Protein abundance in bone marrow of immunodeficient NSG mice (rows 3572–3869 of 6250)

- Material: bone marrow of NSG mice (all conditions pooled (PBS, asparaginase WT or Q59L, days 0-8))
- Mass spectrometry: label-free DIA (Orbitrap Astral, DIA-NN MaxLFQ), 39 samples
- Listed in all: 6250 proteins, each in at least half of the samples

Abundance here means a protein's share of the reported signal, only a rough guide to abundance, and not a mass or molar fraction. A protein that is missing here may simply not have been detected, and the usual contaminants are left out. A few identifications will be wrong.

| symbol | amount (ppm) | seen in |
| --- | --- | --- |
| Nisch | 32 | 39/39 |
| Dcaf5 | 32 | 38/39 |
| Naa16 | 32 | 39/39 |
| Rtn2 | 32 | 34/39 |
| Dock7 | 32 | 39/39 |
| Rad18 | 32 | 32/39 |
| Cox7a2l | 32 | 39/39 |
| Sphk1 | 32 | 39/39 |
| Cacna2d1 | 32 | 33/39 |
| Irf2bp1 | 32 | 39/39 |
| Mta1 | 32 | 39/39 |
| Map2k6 | 32 | 39/39 |
| Plaat3 | 32 | 36/39 |
| Ndufaf2 | 32 | 32/39 |
| Ermap | 32 | 37/39 |
| Cdc16 | 32 | 39/39 |
| Brd7 | 32 | 39/39 |
| Wapl | 32 | 39/39 |
| P3h1 | 32 | 39/39 |
| Wdr46 | 32 | 31/39 |
| Tgtp2/Tgtp1 | 32 | 39/39 |
| Med1 | 32 | 39/39 |
| Usp19 | 32 | 39/39 |
| Trim58 | 32 | 37/39 |
| Alox15 | 32 | 33/39 |
| Pole | 32 | 39/39 |
| Cttnbp2nl | 32 | 37/39 |
| Myd88 | 32 | 39/39 |
| Csnk1d | 32 | 39/39 |
| Wdfy3 | 32 | 39/39 |
| Masp1 | 32 | 37/39 |
| Txn2 | 32 | 37/39 |
| Actr10 | 32 | 38/39 |
| Gnpnat1 | 32 | 39/39 |
| Ipo11 | 32 | 39/39 |
| Nup188 | 32 | 39/39 |
| Nop9 | 32 | 39/39 |
| Reep6 | 32 | 34/39 |
| Wdr18 | 32 | 37/39 |
| Wdr4 | 32 | 39/39 |
| Selp | 32 | 39/39 |
| Ppfia1 | 32 | 39/39 |
| Rab31 | 32 | 38/39 |
| Dlgap5 | 32 | 39/39 |
| Tbcc | 32 | 39/39 |
| Mre11 | 32 | 39/39 |
| Tor1a | 32 | 39/39 |
| Ndufa2 | 32 | 34/39 |
| Cdkn1b | 32 | 38/39 |
| Mrpl12 | 32 | 39/39 |
| Morc3 | 32 | 39/39 |
| Ascc2 | 32 | 30/39 |
| Dennd6a | 32 | 39/39 |
| Rsl1d1 | 32 | 38/39 |
| Naprt | 32 | 39/39 |
| Lxn | 32 | 39/39 |
| Tbc1d9b | 32 | 39/39 |
| Cd2ap | 32 | 37/39 |
| Lrrc20 | 32 | 39/39 |
| Lclat1 | 32 | 39/39 |
| Sugp1 | 32 | 37/39 |
| Rel | 32 | 39/39 |
| Kif22 | 32 | 39/39 |
| Ints5 | 32 | 39/39 |
| Igfbp7 | 32 | 23/39 |
| Akr1e2 | 32 | 34/39 |
| Mfn2 | 31 | 37/39 |
| Ap4e1 | 31 | 39/39 |
| Zc3h11a | 31 | 38/39 |
| Ptcd3 | 31 | 39/39 |
| Setd7 | 31 | 38/39 |
| Riox2 | 31 | 39/39 |
| Dhx8 | 31 | 39/39 |
| Cdc42bpb | 31 | 39/39 |
| Ndufab1 | 31 | 33/39 |
| Lemd3 | 31 | 39/39 |
| Aurkb | 31 | 39/39 |
| Mcam | 31 | 39/39 |
| Psmg1 | 31 | 39/39 |
| Smcr8 | 31 | 39/39 |
| Nup58 | 31 | 34/39 |
| Pdcl | 31 | 39/39 |
| Tbk1 | 31 | 39/39 |
| Eif2d | 31 | 38/39 |
| Fcgr4 | 31 | 39/39 |
| Pkn2 | 31 | 38/39 |
| Tmed4 | 31 | 39/39 |
| Msi2 | 31 | 33/39 |
| Tyw1 | 31 | 39/39 |
| Mrpl50 | 31 | 39/39 |
| Tapt1 | 31 | 39/39 |
| Elmo2 | 31 | 39/39 |
| Mtm1 | 31 | 39/39 |
| Rasa1 | 31 | 39/39 |
| Cog3 | 31 | 38/39 |
| Lmf2 | 31 | 39/39 |
| Lrch3 | 31 | 39/39 |
| Med28 | 31 | 28/39 |
| Smpd2 | 31 | 34/39 |
| Ptges2 | 31 | 37/39 |
| Cep250 | 31 | 38/39 |
| Ifit1 | 31 | 39/39 |
| Celsr3 | 31 | 27/39 |
| Timm21 | 31 | 39/39 |
| Atp9b | 31 | 33/39 |
| Prps1 | 31 | 38/39 |
| Cmtm6 | 31 | 39/39 |
| Pdlim4 | 31 | 37/39 |
| Abat | 31 | 36/39 |
| Mtch1 | 31 | 39/39 |
| Kank2 | 31 | 32/39 |
| Cyp20a1 | 31 | 39/39 |
| Stam2 | 31 | 39/39 |
| Mms22l | 31 | 39/39 |
| Uhrf1 | 31 | 39/39 |
| Kyat1 | 31 | 39/39 |
| Ndrg1 | 31 | 39/39 |
| Wwp2 | 31 | 39/39 |
| Ubr7 | 31 | 37/39 |
| Mprip | 31 | 39/39 |
| Pigu | 31 | 37/39 |
| Zyg11b | 31 | 36/39 |
| Exosc2 | 31 | 39/39 |
| Mlh1 | 31 | 37/39 |
| Top2a | 31 | 39/39 |
| Cc2d1a | 31 | 39/39 |
| Rpf2 | 31 | 39/39 |
| Med17 | 30 | 39/39 |
| Ikzf1 | 30 | 39/39 |
| Parp14 | 30 | 39/39 |
| Pno1 | 30 | 39/39 |
| Yy1 | 30 | 39/39 |
| Cnpy2 | 30 | 37/39 |
| Ero1b | 30 | 39/39 |
| Acsl3 | 30 | 36/39 |
| Tjp1 | 30 | 39/39 |
| Ube3c | 30 | 39/39 |
| Ripor2 | 30 | 37/39 |
| Josd2 | 30 | 39/39 |
| Mccc2 | 30 | 39/39 |
| Rtl1 | 30 | 26/39 |
| Fmo5 | 30 | 39/39 |
| Fcgrt | 30 | 37/39 |
| Ltb4r | 30 | 39/39 |
| Dst | 30 | 39/39 |
| Polr1a | 30 | 39/39 |
| Dnajb6 | 30 | 39/39 |
| Mrpl46 | 30 | 39/39 |
| Pofut2 | 30 | 39/39 |
| Ythdf1 | 30 | 39/39 |
| Rab29 | 30 | 34/39 |
| Bltp3b | 30 | 39/39 |
| Nup85 | 30 | 39/39 |
| L2hgdh | 30 | 39/39 |
| Tbce | 30 | 39/39 |
| Antkmt | 30 | 37/39 |
| Ankhd1 | 30 | 39/39 |
| Gcc1 | 30 | 34/39 |
| Evi5l | 30 | 39/39 |
| Lmf1 | 30 | 39/39 |
| Ppfibp1 | 30 | 35/39 |
| Fry | 30 | 39/39 |
| Pheta2 | 30 | 39/39 |
| Nup153 | 30 | 36/39 |
| Tgfbi | 30 | 39/39 |
| Them6 | 30 | 36/39 |
| Rad51 | 30 | 36/39 |
| Ttc1 | 30 | 36/39 |
| Trappc1 | 30 | 39/39 |
| Ufsp2 | 30 | 39/39 |
| Anapc1 | 30 | 39/39 |
| Ubr5 | 30 | 39/39 |
| Spg21 | 30 | 38/39 |
| Pelo | 30 | 39/39 |
| Ctss | 30 | 35/39 |
| Irak4 | 30 | 39/39 |
| Pros1 | 30 | 37/39 |
| Pip5k1c | 30 | 39/39 |
| Tbc1d24 | 30 | 39/39 |
| Pop1 | 30 | 39/39 |
| Selenoo | 30 | 39/39 |
| Syne2 | 30 | 39/39 |
| Wdr33 | 30 | 39/39 |
| Bcr | 30 | 39/39 |
| Tp53bp1 | 30 | 39/39 |
| Agk | 30 | 39/39 |
| Cyp4v2 | 30 | 36/39 |
| Bysl | 30 | 39/39 |
| Hdgfl3 | 30 | 33/39 |
| Iba57 | 30 | 39/39 |
| Kdm3b | 30 | 39/39 |
| Pakap | 30 | 33/39 |
| Mcrip1 | 30 | 36/39 |
| Lrrc25 | 30 | 39/39 |
| Gpr107 | 30 | 37/39 |
| Lrrc57 | 30 | 39/39 |
| Arid1b | 30 | 39/39 |
| Mmp25 | 30 | 39/39 |
| Ppp2r5b | 30 | 31/39 |
| Map3k20 | 30 | 39/39 |
| Ddx47 | 30 | 39/39 |
| Bmp2k | 30 | 39/39 |
| Idua | 30 | 38/39 |
| Pten | 30 | 39/39 |
| Fig4 | 30 | 39/39 |
| Mapkapk3 | 30 | 39/39 |
| Stim2 | 29 | 37/39 |
| Akap10 | 29 | 39/39 |
| Phkg2 | 29 | 38/39 |
| Ryr2 | 29 | 25/39 |
| Chac2 | 29 | 39/39 |
| Rmc1 | 29 | 39/39 |
| C8g | 29 | 39/39 |
| Cyria | 29 | 37/39 |
| Cdk5rap3 | 29 | 38/39 |
| Dnttip2 | 29 | 35/39 |
| Celf2 | 29 | 39/39 |
| Anapc4 | 29 | 39/39 |
| Gbp3 | 29 | 39/39 |
| Prpf39 | 29 | 38/39 |
| Pfkfb1 | 29 | 39/39 |
| Poldip3 | 29 | 39/39 |
| Naa35 | 29 | 39/39 |
| Appl2 | 29 | 39/39 |
| Oplah | 29 | 38/39 |
| Spag7 | 29 | 38/39 |
| Sirt1 | 29 | 39/39 |
| Fpr2 | 29 | 38/39 |
| Smc5 | 29 | 39/39 |
| Mettl9 | 29 | 36/39 |
| Vrk2 | 29 | 39/39 |
| Ndufaf3 | 29 | 38/39 |
| Mettl13 | 29 | 39/39 |
| Adap1 | 29 | 39/39 |
| Myh14 | 29 | 28/39 |
| Fcgr3 | 29 | 39/39 |
| Tbl1x | 29 | 38/39 |
| Acsf3 | 29 | 39/39 |
| Apobec2 | 29 | 31/39 |
| Prkcq | 29 | 39/39 |
| Pitpnm1 | 29 | 39/39 |
| Nip7 | 29 | 39/39 |
| Enpp5 | 29 | 39/39 |
| Dok1 | 29 | 39/39 |
| Hmcn1 | 29 | 28/39 |
| Anapc5 | 29 | 39/39 |
| Vwa5b2 | 29 | 27/39 |
| Dnajc24 | 29 | 36/39 |
| Fam241a | 29 | 39/39 |
| Mtx2 | 29 | 39/39 |
| Lyplal1 | 29 | 39/39 |
| Sumf2 | 29 | 34/39 |
| Sco1 | 29 | 27/39 |
| Tnfaip8 | 29 | 33/39 |
| Snrpf | 29 | 39/39 |
| Wbp11 | 29 | 39/39 |
| Necab1 | 29 | 34/39 |
| Fxn | 29 | 37/39 |
| Akap12 | 29 | 36/39 |
| Nedd4l | 29 | 33/39 |
| Tcf25 | 29 | 37/39 |
| Pwp1 | 29 | 39/39 |
| Cryzl2 | 29 | 39/39 |
| Stx17 | 29 | 39/39 |
| Cpb2 | 29 | 37/39 |
| Trp53rka | 29 | 39/39 |
| Cnrip1 | 29 | 27/39 |
| Fam210b | 29 | 37/39 |
| Fat1 | 29 | 27/39 |
| Tarbp2 | 29 | 31/39 |
| Gdap2 | 29 | 34/39 |
| Mcpt8 | 29 | 35/39 |
| Fmnl2 | 29 | 39/39 |
| Rab38 | 29 | 37/39 |
| Mndal | 29 | 39/39 |
| Sp110 | 29 | 37/39 |
| Arhgap32 | 29 | 22/39 |
| Srpk1 | 29 | 39/39 |
| Mgst3 | 29 | 31/39 |
| Pole2 | 29 | 39/39 |
| Upf2 | 28 | 39/39 |
| Frem2 | 28 | 31/39 |
| Polr3e | 28 | 27/39 |
| Ep300 | 28 | 39/39 |
| Gtf3c5 | 28 | 39/39 |
| Trim72 | 28 | 38/39 |
| Golga5 | 28 | 37/39 |
| Mrpl27 | 28 | 38/39 |
| Ptk2 | 28 | 39/39 |
| Cd93 | 28 | 39/39 |
| Pdia5 | 28 | 39/39 |
| Arel1 | 28 | 28/39 |
| Gins2 | 28 | 37/39 |
| Mdc1 | 28 | 39/39 |
| Tdrd7 | 28 | 38/39 |
| Steap4 | 28 | 38/39 |
| Mrps15 | 28 | 39/39 |
| Cd9 | 28 | 35/39 |